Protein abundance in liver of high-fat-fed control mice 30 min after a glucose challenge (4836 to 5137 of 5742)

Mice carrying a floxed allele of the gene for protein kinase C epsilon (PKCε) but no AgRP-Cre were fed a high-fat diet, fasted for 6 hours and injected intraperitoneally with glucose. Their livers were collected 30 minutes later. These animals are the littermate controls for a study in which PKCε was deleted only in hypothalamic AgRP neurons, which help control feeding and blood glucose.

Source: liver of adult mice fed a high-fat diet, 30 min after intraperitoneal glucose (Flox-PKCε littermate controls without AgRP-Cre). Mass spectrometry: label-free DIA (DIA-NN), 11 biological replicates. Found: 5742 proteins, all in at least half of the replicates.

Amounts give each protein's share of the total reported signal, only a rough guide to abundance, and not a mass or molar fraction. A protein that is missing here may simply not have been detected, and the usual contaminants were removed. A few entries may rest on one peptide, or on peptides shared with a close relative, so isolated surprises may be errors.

4836. Calcium and integrin-binding protein 1 (Cib1) | 3.1 ppm, found in 8 of 11
4837. Mitochondrial ribonuclease P catalytic subunit (Prorp) | 3.1 ppm, found in 10 of 11
4838. Zinc finger CCCH domain-containing protein 13 (Zc3h13) | 3.1 ppm, found in 9 of 11
4839. Phagosome assembly factor 1 (Phaf1) | 3.1 ppm, found in 7 of 11
4840. Myotubularin-related protein 12 (Mtmr12) | 3.1 ppm, found in 8 of 11
4841. Transmembrane protein 102 (Tmem102) | 3.1 ppm, found in 9 of 11
4842. WAP four-disulfide core domain protein 2 (Wfdc2) | 3.1 ppm, found in 8 of 11
4843. Nuclear factor NF-kappa-B p105 subunit (Nfkb1) | 3.1 ppm, found in 9 of 11
4844. Aladin (Aaas) | 3.1 ppm, found in 8 of 11
4845. Growth hormone receptor (Ghr) | 3.1 ppm, found in 8 of 11
4846. Ceramide synthase 6 (Cers6) | 3.1 ppm, found in 8 of 11
4847. Transcription factor Sp1 (Sp1) | 3.1 ppm, found in 8 of 11
4848. Polyphosphoinositide phosphatase (Fig4) | 3.1 ppm, found in 8 of 11
4849. Cytochrome P450 2J6 (Cyp2j6) | 3.1 ppm, found in 8 of 11
4850. RAF proto-oncogene serine/threonine-protein kinase (Raf1) | 3.1 ppm, found in 8 of 11
4851. Hormone-sensitive lipase (Lipe) | 3.1 ppm, found in 7 of 11
4852. Protein unc-93 homolog B1 (Unc93b1) | 3.1 ppm, found in 8 of 11
4853. ATP-dependent RNA helicase DDX50 (Ddx50) | 3.1 ppm, found in 9 of 11
4854. G-protein coupled receptor 39 (Gpr39) | 3.1 ppm, found in 8 of 11
4855. Excitatory amino acid transporter 2 (Slc1a2) | 3 ppm, found in 8 of 11
4856. Surfeit locus protein 6 (Surf6) | 3 ppm, found in 8 of 11
4857. Thioredoxin-interacting protein (Txnip) | 3 ppm, found in 8 of 11
4858. RNA-binding protein 33 (Rbm33) | 3 ppm, found in 8 of 11
4859. Regulation of nuclear pre-mRNA domain-containing protein 2 (Rprd2) | 3 ppm, found in 8 of 11
4860. Nuclear receptor coactivator 4 (Ncoa4) | 3 ppm, found in 8 of 11
4861. 9430038I01Rik | 3 ppm, found in 9 of 11
4862. Zinc finger HIT domain-containing protein 2 (Znhit2) | 3 ppm, found in 8 of 11
4863. Ribosomal protein S6 kinase beta-1 (Rps6kb1) | 3 ppm, found in 8 of 11
4864. Protein YIF1A (Yif1a) | 3 ppm, found in 8 of 11
4865. 2410004B18Rik | 3 ppm, found in 8 of 11
4866. TNF receptor-associated factor 6 (Traf6) | 3 ppm, found in 8 of 11
4867. 2210010C04Rik | 3 ppm, found in 6 of 11
4868. Kinesin light chain 2 (Klc2) | 3 ppm, found in 8 of 11
4869. Tripartite motif-containing protein 26 (Trim26) | 3 ppm, found in 8 of 11
4870. Guanine nucleotide-binding protein subunit beta-4 (Gnb4) | 3 ppm, found in 8 of 11
4871. E3 ubiquitin-protein ligase RNF149 (Rnf149) | 3 ppm, found in 8 of 11
4872. Uncharacterized protein FAM241A (Fam241a) | 3 ppm, found in 7 of 11
4873. Cysteine-rich PDZ-binding protein (Cript) | 3 ppm, found in 7 of 11
4874. DNA-directed RNA polymerase II subunit RPB4 (Polr2d) | 3 ppm, found in 8 of 11
4875. Mitochondrial dynamics protein MID51 (Mief1) | 3 ppm, found in 8 of 11
4876. Integrator complex subunit 5 (Ints5) | 3 ppm, found in 8 of 11
4877. Solute carrier family 22 member 7 (Slc22a7) | 3 ppm, found in 8 of 11
4878. Proteolipid protein 2 (Plp2) | 3 ppm, found in 8 of 11
4879. Ral GTPase-activating protein subunit alpha-2 (Ralgapa2) | 3 ppm, found in 8 of 11
4880. Charged multivesicular body protein 7 (Chmp7) | 3 ppm, found in 8 of 11
4881. Nuclear factor NF-kappa-B p100 subunit (Nfkb2) | 3 ppm, found in 8 of 11
4882. Calcium uptake protein 1, mitochondrial (Micu1) | 3 ppm, found in 8 of 11
4883. SPARC-like protein 1 (Sparcl1) | 3 ppm, found in 8 of 11
4884. Transcription factor GATA-4 (Gata4) | 3 ppm, found in 6 of 11
4885. Vacuolar protein sorting-associated protein 41 homolog (Vps41) | 2.9 ppm, found in 8 of 11
4886. TOM1-like protein 2 (Tom1l2) | 2.9 ppm, found in 8 of 11
4887. Arf-GAP with GTPase, ANK repeat and PH domain-containing protein 3 (Agap3) | 2.9 ppm, found in 8 of 11
4888. Junction-mediating and -regulatory protein (Jmy) | 2.9 ppm, found in 7 of 11
4889. cDNA sequence BC004004 (BC004004) | 2.9 ppm, found in 7 of 11
4890. Macrophage-expressed gene 1 protein (Mpeg1) | 2.9 ppm, found in 8 of 11
4891. Serine/threonine-protein kinase 4 (Stk4) | 2.9 ppm, found in 8 of 11
4892. Striatin-4 (Strn4) | 2.9 ppm, found in 8 of 11
4893. Activating signal cointegrator 1 complex subunit 1 (Ascc1) | 2.9 ppm, found in 8 of 11
4894. Glycerol-3-phosphate acyltransferase 3 (Gpat3) | 2.9 ppm, found in 8 of 11
4895. Lariat debranching enzyme (Dbr1) | 2.9 ppm, found in 9 of 11
4896. ATP-dependent RNA helicase DHX30 (Dhx30) | 2.9 ppm, found in 8 of 11
4897. 2-oxoglutarate and iron-dependent oxygenase domain-containing protein 2 (Ogfod2) | 2.9 ppm, found in 8 of 11
4898. Scaf11 | 2.9 ppm, found in 8 of 11
4899. U3 small nucleolar RNA-associated protein 15 homolog (Utp15) | 2.9 ppm, found in 8 of 11
4900. Golgin subfamily A member 1 (Golga1) | 2.9 ppm, found in 8 of 11
4901. Probable rRNA-processing protein EBP2 (Ebna1bp2) | 2.9 ppm, found in 8 of 11
4902. All-trans retinoic acid-induced differentiation factor (Atraid) | 2.9 ppm, found in 8 of 11
4903. Ataxin-3 (Atxn3) | 2.9 ppm, found in 8 of 11
4904. Pre-mRNA-splicing regulator WTAP (Wtap) | 2.8 ppm, found in 8 of 11
4905. CLIP-associating protein 2 (Clasp2) | 2.8 ppm, found in 8 of 11
4906. Kelch-like ECH-associated protein 1 (Keap1) | 2.8 ppm, found in 8 of 11
4907. Multimerin-2 (Mmrn2) | 2.8 ppm, found in 8 of 11
4908. Mitochondrial thiamine pyrophosphate carrier (Slc25a19) | 2.8 ppm, found in 8 of 11
4909. Glypican-4 (Gpc4) | 2.8 ppm, found in 7 of 11
4910. Peroxisome biogenesis factor 2 (Pex2) | 2.8 ppm, found in 6 of 11
4911. Glycerophosphocholine cholinephosphodiesterase ENPP6 (Enpp6) | 2.8 ppm, found in 8 of 11
4912. Thioredoxin-like protein 4B (Txnl4b) | 2.8 ppm, found in 8 of 11
4913. Multidrug resistance-associated protein 1 (Abcc1) | 2.8 ppm, found in 7 of 11
4914. Phosphatidylinositol-3-phosphate phosphatase MTMR1 (Mtmr1) | 2.8 ppm, found in 8 of 11
4915. Protein unc-119 homolog B (Unc119b) | 2.8 ppm, found in 8 of 11
4916. Bromodomain-containing protein 3 (Brd3) | 2.8 ppm, found in 8 of 11
4917. Transcriptional repressor CTCF (Ctcf) | 2.8 ppm, found in 9 of 11
4918. Serine/threonine-protein kinase N2 (Pkn2) | 2.8 ppm, found in 8 of 11
4919. TSC22 domain family protein 2 (Tsc22d2) | 2.8 ppm, found in 8 of 11
4920. Interferon regulatory factor 6 (Irf6) | 2.8 ppm, found in 8 of 11
4921. Ubiquitin carboxyl-terminal hydrolase 17-like protein A (Usp17la) | 2.8 ppm, found in 7 of 11
4922. Nipped-B-like protein (Nipbl) | 2.8 ppm, found in 8 of 11
4923. Ubiquitin-associated and SH3 domain-containing protein B (Ubash3b) | 2.8 ppm, found in 8 of 11
4924. NudC domain-containing protein 3 (Nudcd3) | 2.8 ppm, found in 8 of 11
4925. NAD-dependent protein lipoamidase sirtuin-4, mitochondrial (Sirt4) | 2.8 ppm, found in 8 of 11
4926. U3 small nucleolar RNA-associated protein 18 homolog (Utp18) | 2.8 ppm, found in 7 of 11
4927. Insulin receptor substrate 1 (Irs1) | 2.8 ppm, found in 9 of 11
4928. OTU domain-containing protein 7B (Otud7b) | 2.8 ppm, found in 8 of 11
4929. DNA repair protein RAD50 (Rad50) | 2.8 ppm, found in 9 of 11
4930. Calcitonin gene-related peptide type 1 receptor (Calcrl) | 2.8 ppm, found in 8 of 11
4931. Regulator of G-protein signaling 10 (Rgs10) | 2.8 ppm, found in 8 of 11
4932. Ribosomal biogenesis protein LAS1L (Las1l) | 2.7 ppm, found in 8 of 11
4933. Podocalyxin (Podxl) | 2.7 ppm, found in 8 of 11
4934. RNA-binding protein 5 (Rbm5) | 2.7 ppm, found in 8 of 11
4935. Armadillo repeat-containing protein 6 (Armc6) | 2.7 ppm, found in 8 of 11
4936. Replication factor C subunit 4 (Rfc4) | 2.7 ppm, found in 7 of 11
4937. F-box-like/WD repeat-containing protein TBL1XR1 (Tbl1xr1) | 2.7 ppm, found in 9 of 11
4938. TM2 domain-containing protein 2 (Tm2d2) | 2.7 ppm, found in 7 of 11
4939. D-3-phosphoglycerate dehydrogenase (Phgdh) | 2.7 ppm, found in 9 of 11
4940. Caveolae-associated protein 3 (Cavin3) | 2.7 ppm, found in 9 of 11
4941. Inhibin beta C chain (Inhbc) | 2.7 ppm, found in 8 of 11
4942. Integrator complex subunit 1 (Ints1) | 2.7 ppm, found in 8 of 11
4943. Muskelin (Mkln1) | 2.7 ppm, found in 8 of 11
4944. G-protein coupled receptor 143 (Gpr143) | 2.7 ppm, found in 7 of 11
4945. Cyclic AMP-responsive element-binding protein 3-like protein 3 (Creb3l3) | 2.7 ppm, found in 8 of 11
4946. Heat shock 70 kDa protein 12B (Hspa12b) | 2.7 ppm, found in 8 of 11
4947. Lysine-specific demethylase 5A (Kdm5a) | 2.7 ppm, found in 8 of 11
4948. Asparagine synthetase [glutamine-hydrolyzing] (Asns) | 2.7 ppm, found in 9 of 11
4949. YTH domain-containing family protein 1 (Ythdf1) | 2.7 ppm, found in 8 of 11
4950. Sialoadhesin (Siglec1) | 2.7 ppm, found in 8 of 11
4951. Protein S100-A16 (S100a16) | 2.7 ppm, found in 7 of 11
4952. Beclin-1 (Becn1) | 2.7 ppm, found in 8 of 11
4953. Vacuolar protein sorting-associated protein 37B (Vps37b) | 2.7 ppm, found in 8 of 11
4954. Glia-derived nexin (Serpine2) | 2.7 ppm, found in 7 of 11
4955. A-kinase anchor protein 12 (Akap12) | 2.7 ppm, found in 8 of 11
4956. TBC1 domain family member 10A (Tbc1d10a) | 2.7 ppm, found in 8 of 11
4957. Cytoplasmic phosphatidylinositol transfer protein 1 (Pitpnc1) | 2.7 ppm, found in 8 of 11
4958. Tyrosyl-DNA phosphodiesterase 2 (Tdp2) | 2.7 ppm, found in 8 of 11
4959. Cell surface hyaluronidase (Cemip2) | 2.7 ppm, found in 7 of 11
4960. Trinucleotide repeat-containing gene 6B protein (Tnrc6b) | 2.7 ppm, found in 8 of 11
4961. B-cell lymphoma/leukemia 10 (Bcl10) | 2.6 ppm, found in 6 of 11
4962. BOS complex subunit TMEM147 (Tmem147) | 2.6 ppm, found in 7 of 11
4963. Integrator complex subunit 4 (Ints4) | 2.6 ppm, found in 8 of 11
4964. THAP domain-containing protein 11 (Thap11) | 2.6 ppm, found in 8 of 11
4965. A-kinase anchor protein 8-like (Akap8l) | 2.6 ppm, found in 8 of 11
4966. DET1- and DDB1-associated protein 1 (Dda1) | 2.6 ppm, found in 8 of 11
4967. Phosphatidylinositol 4,5-bisphosphate 3-kinase catalytic subunit alpha isoform (Pik3ca) | 2.6 ppm, found in 7 of 11
4968. Immunity-related GTPase family M protein 2 (Irgm2) | 2.6 ppm, found in 6 of 11
4969. Serine/threonine-protein kinase PAK 4 (Pak4) | 2.6 ppm, found in 8 of 11
4970. Tetratricopeptide repeat protein 33 (Ttc33) | 2.6 ppm, found in 8 of 11
4971. Guanine nucleotide-binding protein-like 3 (Gnl3) | 2.6 ppm, found in 8 of 11
4972. Prostacyclin synthase (Ptgis) | 2.6 ppm, found in 8 of 11
4973. Transcription factor ETV6 (Etv6) | 2.6 ppm, found in 8 of 11
4974. FAD-dependent oxidoreductase domain-containing protein 1 (Foxred1) | 2.6 ppm, found in 6 of 11
4975. Inhibitor of nuclear factor kappa-B kinase subunit alpha (Chuk) | 2.6 ppm, found in 7 of 11
4976. Large ribosomal subunit protein uL30-like 1 (Rpl7l1) | 2.6 ppm, found in 7 of 11
4977. Hexokinase-3 (Hk3) | 2.6 ppm, found in 8 of 11
4978. Protein kinase C delta type (Prkcd) | 2.6 ppm, found in 8 of 11
4979. Serine/threonine-protein kinase 25 (Stk25) | 2.6 ppm, found in 8 of 11
4980. Protein mono-ADP-ribosyltransferase PARP10 (Parp10) | 2.6 ppm, found in 6 of 11
4981. eEF1A lysine and N-terminal methyltransferase (Mettl13) | 2.6 ppm, found in 8 of 11
4982. Disks large homolog 3 (Dlg3) | 2.6 ppm, found in 9 of 11
4983. Endomucin (Emcn) | 2.6 ppm, found in 9 of 11
4984. Phosphofurin acidic cluster sorting protein 2 (Pacs2) | 2.6 ppm, found in 8 of 11
4985. GDP-fucose protein O-fucosyltransferase 4 (Fut11) | 2.6 ppm, found in 6 of 11
4986. DnaJ homolog subfamily C member 5 (Dnajc5) | 2.6 ppm, found in 8 of 11
4987. Protein PRRC2B (Prrc2b) | 2.6 ppm, found in 8 of 11
4988. Integrin alpha-6 (Itga6) | 2.6 ppm, found in 8 of 11
4989. Complement C1r-A subcomponent (C1ra) | 2.6 ppm, found in 7 of 11
4990. Transcriptional repressor p66-beta (Gatad2b) | 2.6 ppm, found in 8 of 11
4991. RING finger and CHY zinc finger domain-containing protein 1 (Rchy1) | 2.6 ppm, found in 8 of 11
4992. Dol-P-Man:Man(5)GlcNAc(2)-PP-Dol alpha-1,3-mannosyltransferase (Alg3) | 2.5 ppm, found in 8 of 11
4993. Secretory carrier-associated membrane protein 2 (Scamp2) | 2.5 ppm, found in 7 of 11
4994. Solute carrier family 22 member 4 (Slc22a4) | 2.5 ppm, found in 8 of 11
4995. Serine/threonine-protein kinase 38 (Stk38) | 2.5 ppm, found in 8 of 11
4996. Protein FAM76A (Fam76a) | 2.5 ppm, found in 8 of 11
4997. Ddx19b | 2.5 ppm, found in 8 of 11
4998. WAS/WASL-interacting protein family member 3 (Wipf3) | 2.5 ppm, found in 8 of 11
4999. NEDD4-binding protein 2-like 1 (N4bp2l1) | 2.5 ppm, found in 6 of 11
5000. PDZ domain-containing protein 8 (Pdzd8) | 2.5 ppm, found in 8 of 11
5001. La-related protein 7 (Larp7) | 2.5 ppm, found in 8 of 11
5002. Hsp90 co-chaperone Cdc37-like 1 (Cdc37l1) | 2.5 ppm, found in 7 of 11
5003. E3 ubiquitin-protein ligase Praja-1 (Pja1) | 2.5 ppm, found in 8 of 11
5004. Ubiquitin-like protein 7 (Ubl7) | 2.5 ppm, found in 8 of 11
5005. Autophagy-related protein 2 homolog A (Atg2a) | 2.5 ppm, found in 8 of 11
5006. Protein SPT2 homolog (Spty2d1) | 2.5 ppm, found in 8 of 11
5007. tRNA (guanine(26)-N(2))-dimethyltransferase (Trmt1) | 2.5 ppm, found in 8 of 11
5008. Wars | 2.5 ppm, found in 8 of 11
5009. SH2 domain-containing adapter protein B (Shb) | 2.5 ppm, found in 8 of 11
5010. WD repeat and FYVE domain-containing protein 3 (Wdfy3) | 2.5 ppm, found in 8 of 11
5011. Metallo-beta-lactamase domain-containing protein 1 (Mblac1) | 2.5 ppm, found in 9 of 11
5012. Out at first protein homolog (Oaf) | 2.5 ppm, found in 7 of 11
5013. Receptor-transporting protein 3 (Rtp3) | 2.5 ppm, found in 8 of 11
5014. Protein phosphatase 1 regulatory subunit 14A (Ppp1r14a) | 2.5 ppm, found in 8 of 11
5015. E3 ubiquitin-protein ligase MARCHF6 (Marchf6) | 2.5 ppm, found in 8 of 11
5016. Band 4.1-like protein 1 (Epb41l1) | 2.5 ppm, found in 7 of 11
5017. Neutrophil cytosol factor 1 (Ncf1) | 2.5 ppm, found in 8 of 11
5018. Serine/threonine-protein kinase Nek6 (Nek6) | 2.4 ppm, found in 8 of 11
5019. Gtf3c3 | 2.4 ppm, found in 8 of 11
5020. Formin-binding protein 1-like (Fnbp1l) | 2.4 ppm, found in 8 of 11
5021. Factor VII-activating protease (Habp2) | 2.4 ppm, found in 8 of 11
5022. Syntaxin-binding protein 1 (Stxbp1) | 2.4 ppm, found in 9 of 11
5023. 1-phosphatidylinositol 4,5-bisphosphate phosphodiesterase beta-1 (Plcb1) | 2.4 ppm, found in 8 of 11
5024. Rab11 family-interacting protein 1 (Rab11fip1) | 2.4 ppm, found in 7 of 11
5025. 7SK snRNA methylphosphate capping enzyme (Mepce) | 2.4 ppm, found in 8 of 11
5026. Calmodulin-regulated spectrin-associated protein 3 (Camsap3) | 2.4 ppm, found in 8 of 11
5027. Transforming acidic coiled-coil-containing protein 2 (Tacc2) | 2.4 ppm, found in 8 of 11
5028. Paired amphipathic helix protein Sin3a (Sin3a) | 2.4 ppm, found in 8 of 11
5029. E3 ubiquitin-protein ligase RNF135 (Rnf135) | 2.4 ppm, found in 8 of 11
5030. Membrane-associated guanylate kinase, WW and PDZ domain-containing protein 3 (Magi3) | 2.4 ppm, found in 8 of 11
5031. Crybg1 | 2.4 ppm, found in 8 of 11
5032. Pumilio homolog 3 (Pum3) | 2.4 ppm, found in 8 of 11
5033. Integrin beta-5 (Itgb5) | 2.4 ppm, found in 8 of 11
5034. Nuclear autoantigen Sp-100 (Sp100) | 2.4 ppm, found in 8 of 11
5035. DALR anticodon-binding domain-containing protein 3 (Dalrd3) | 2.4 ppm, found in 8 of 11
5036. Protein-tyrosine sulfotransferase 1 (Tpst1) | 2.4 ppm, found in 8 of 11
5037. Protein IMPACT (Impact) | 2.4 ppm, found in 8 of 11
5038. Glomulin (Glmn) | 2.4 ppm, found in 7 of 11
5039. Testis-expressed protein 10 (Tex10) | 2.4 ppm, found in 6 of 11
5040. Diphthine methyl ester synthase (Dph5) | 2.4 ppm, found in 8 of 11
5041. Protein misato homolog 1 (Msto1) | 2.4 ppm, found in 8 of 11
5042. Protein phosphatase 1 regulatory subunit 14B (Ppp1r14b) | 2.3 ppm, found in 8 of 11
5043. Ribonuclease P protein subunit p30 (Rpp30) | 2.3 ppm, found in 8 of 11
5044. Mitochondrial glutathione transporter SLC25A40 (Slc25a40) | 2.3 ppm, found in 8 of 11
5045. Elongator complex protein 5 (Elp5) | 2.3 ppm, found in 8 of 11
5046. Manganese-dependent ADP-ribose/CDP-alcohol diphosphatase (Adprm) | 2.3 ppm, found in 6 of 11
5047. Dedicator of cytokinesis protein 7 (Dock7) | 2.3 ppm, found in 8 of 11
5048. F-box/LRR-repeat protein 8 (Fbxl8) | 2.3 ppm, found in 8 of 11
5049. StAR-related lipid transfer protein 7, mitochondrial (Stard7) | 2.3 ppm, found in 6 of 11
5050. Tetraspanin-7 (Tspan7) | 2.3 ppm, found in 8 of 11
5051. Collagen alpha-1(XV) chain (Col15a1) | 2.3 ppm, found in 7 of 11
5052. Armadillo repeat-containing X-linked protein 3 (Armcx3) | 2.3 ppm, found in 7 of 11
5053. Protein polybromo-1 (Pbrm1) | 2.3 ppm, found in 8 of 11
5054. Amyloid-beta precursor protein (App) | 2.3 ppm, found in 8 of 11
5055. DnaJ homolog subfamily B member 9 (Dnajb9) | 2.3 ppm, found in 7 of 11
5056. SLAM family member 5 (Cd84) | 2.3 ppm, found in 6 of 11
5057. Ecto-ADP-ribosyltransferase 4 (Art4) | 2.3 ppm, found in 8 of 11
5058. Coiled-coil and C2 domain-containing protein 1A (Cc2d1a) | 2.3 ppm, found in 8 of 11
5059. E3 ubiquitin-protein ligase XIAP (Xiap) | 2.3 ppm, found in 8 of 11
5060. Methylenetetrahydrofolate reductase (NADPH) (Mthfr) | 2.3 ppm, found in 6 of 11
5061. RNA N(6)-adenosine-methyltransferase METTL16 (Mettl16) | 2.3 ppm, found in 8 of 11
5062. Rho guanine nucleotide exchange factor 40 (Arhgef40) | 2.3 ppm, found in 8 of 11
5063. Kinesin-associated protein 3 (Kifap3) | 2.3 ppm, found in 8 of 11
5064. Cyclin-dependent kinase 13 (Cdk13) | 2.3 ppm, found in 8 of 11
5065. Phosphatidylinositol 4-kinase type 2-beta (Pi4k2b) | 2.3 ppm, found in 8 of 11
5066. Matrix-remodeling-associated protein 7 (Mxra7) | 2.3 ppm, found in 8 of 11
5067. Adenine nucleotide translocase lysine N-methyltransferase (Antkmt) | 2.3 ppm, found in 8 of 11
5068. Hemoglobin subunit epsilon-Y2 (Hbb-y) | 2.3 ppm, found in 9 of 11
5069. Erlin-1 (Erlin1) | 2.3 ppm, found in 8 of 11
5070. Integrin alpha-IIb (Itga2b) | 2.2 ppm, found in 8 of 11
5071. Neogenin (Neo1) | 2.2 ppm, found in 8 of 11
5072. Pop1 | 2.2 ppm, found in 8 of 11
5073. RNA 3'-terminal phosphate cyclase-like protein (Rcl1) | 2.2 ppm, found in 7 of 11
5074. Insulin-like growth factor 2 mRNA-binding protein 2 (Igf2bp2) | 2.2 ppm, found in 7 of 11
5075. Serine-protein kinase ATM (Atm) | 2.2 ppm, found in 7 of 11
5076. Pre-mRNA-splicing factor SYF1 (Xab2) | 2.2 ppm, found in 8 of 11
5077. Nuclear envelope pore membrane protein POM 121 (Pom121) | 2.2 ppm, found in 8 of 11
5078. Protein-L-isoaspartate O-methyltransferase domain-containing protein 2 (Pcmtd2) | 2.2 ppm, found in 9 of 11
5079. Voltage-dependent calcium channel subunit alpha-2/delta-1 (Cacna2d1) | 2.2 ppm, found in 9 of 11
5080. Neuroguidin (Ngdn) | 2.2 ppm, found in 7 of 11
5081. Ras-specific guanine nucleotide-releasing factor RalGPS2 (Ralgps2) | 2.2 ppm, found in 8 of 11
5082. Large ribosomal subunit protein bL20m (Mrpl20) | 2.2 ppm, found in 8 of 11
5083. Olfr1415 | 2.2 ppm, found in 8 of 11
5084. Ubiquitin carboxyl-terminal hydrolase 40 (Usp40) | 2.2 ppm, found in 8 of 11
5085. TBC domain-containing protein kinase-like protein (Tbck) | 2.2 ppm, found in 8 of 11
5086. Arhgef11 | 2.2 ppm, found in 8 of 11
5087. Guanylate-binding protein 4 (Gbp4) | 2.2 ppm, found in 8 of 11
5088. Thromboxane-A synthase (Tbxas1) | 2.2 ppm, found in 7 of 11
5089. E3 ubiquitin-protein ligase HERC2 (Herc2) | 2.2 ppm, found in 10 of 11
5090. Leukocyte cell-derived chemotaxin-2 (Lect2) | 2.2 ppm, found in 8 of 11
5091. Protein ecdysoneless homolog (Ecd) | 2.2 ppm, found in 8 of 11
5092. Oxysterol-binding protein-related protein 10 (Osbpl10) | 2.2 ppm, found in 7 of 11
5093. E3 ubiquitin-protein ligase UBR5 (Ubr5) | 2.2 ppm, found in 8 of 11
5094. Profilin-3 (Pfn3) | 2.2 ppm, found in 7 of 11
5095. Periostin (Postn) | 2.2 ppm, found in 7 of 11
5096. Rho guanine nucleotide exchange factor 5 (Arhgef5) | 2.2 ppm, found in 8 of 11
5097. Ras-related protein Rab-22A (Rab22a) | 2.1 ppm, found in 8 of 11
5098. 2310009B15Rik | 2.1 ppm, found in 7 of 11
5099. Protein strawberry notch homolog 1 (Sbno1) | 2.1 ppm, found in 8 of 11
5100. Septin-6 (Septin6) | 2.1 ppm, found in 8 of 11
5101. STE20/SPS1-related proline-alanine-rich protein kinase (Stk39) | 2.1 ppm, found in 7 of 11
5102. Mitogen-activated protein kinase 8 (Mapk8) | 2.1 ppm, found in 8 of 11
5103. Very long chain fatty acid elongase 1 (Elovl1) | 2.1 ppm, found in 8 of 11
5104. Replication factor C subunit 3 (Rfc3) | 2.1 ppm, found in 8 of 11
5105. A-kinase anchor protein 10, mitochondrial (Akap10) | 2.1 ppm, found in 8 of 11
5106. Tax1-binding protein 1 homolog (Tax1bp1) | 2.1 ppm, found in 8 of 11
5107. Phf3 | 2.1 ppm, found in 8 of 11
5108. TRAF-type zinc finger domain-containing protein 1 (Trafd1) | 2.1 ppm, found in 8 of 11
5109. Pentatricopeptide repeat-containing protein 1, mitochondrial (Ptcd1) | 2.1 ppm, found in 8 of 11
5110. Polyamine deacetylase HDAC10 (Hdac10) | 2.1 ppm, found in 8 of 11
5111. Dystrobrevin alpha (Dtna) | 2.1 ppm, found in 7 of 11
5112. Card6 | 2.1 ppm, found in 7 of 11
5113. Proton-transporting V-type ATPase complex assembly regulator TMEM9 (Tmem9) | 2.1 ppm, found in 8 of 11
5114. FYVE, RhoGEF and PH domain-containing protein 6 (Fgd6) | 2.1 ppm, found in 8 of 11
5115. Iron-sulfur cluster co-chaperone protein HscB (Hscb) | 2.1 ppm, found in 8 of 11
5116. Solute carrier family 38 member 10 (Slc38a10) | 2.1 ppm, found in 8 of 11
5117. BCL2/adenovirus E1B 19 kDa protein-interacting protein 2 (Bnip2) | 2.1 ppm, found in 8 of 11
5118. Thymosin beta-10 (Tmsb10) | 2.1 ppm, found in 8 of 11
5119. SR-related and CTD-associated factor 8 (Scaf8) | 2.1 ppm, found in 7 of 11
5120. Nuclease EXOG, mitochondrial (Exog) | 2.1 ppm, found in 8 of 11
5121. 0610040J01Rik | 2 ppm, found in 8 of 11
5122. AP-5 complex subunit beta-1 (Ap5b1) | 2 ppm, found in 8 of 11
5123. Interleukin-1 receptor-associated kinase 4 (Irak4) | 2 ppm, found in 8 of 11
5124. Splicing factor Cactin (Cactin) | 2 ppm, found in 7 of 11
5125. DnaJ homolog subfamily C member 25 (Dnajc25) | 2 ppm, found in 8 of 11
5126. Microfibril-associated glycoprotein 4 (Mfap4) | 2 ppm, found in 8 of 11
5127. Nucleolar protein 6 (Nol6) | 2 ppm, found in 8 of 11
5128. Igkv3-5 | 2 ppm, found in 6 of 11
5129. Zinc finger C3HC-type protein 1 (Zc3hc1) | 2 ppm, found in 7 of 11
5130. Thymidylate synthase (Tyms) | 2 ppm, found in 7 of 11
5131. Sorting nexin-8 (Snx8) | 2 ppm, found in 7 of 11
5132. Signal transducer and activator of transcription 5A (Stat5a) | 2 ppm, found in 8 of 11
5133. tRNA-specific adenosine deaminase 1 (Adat1) | 2 ppm, found in 7 of 11
5134. Nuclear inhibitor of protein phosphatase 1 (Ppp1r8) | 2 ppm, found in 8 of 11
5135. Cell adhesion molecule 3 (Cadm3) | 2 ppm, found in 8 of 11
5136. KN motif and ankyrin repeat domain-containing protein 3 (Kank3) | 2 ppm, found in 8 of 11
5137. Profilin-2 (Pfn2) | 2 ppm, found in 9 of 11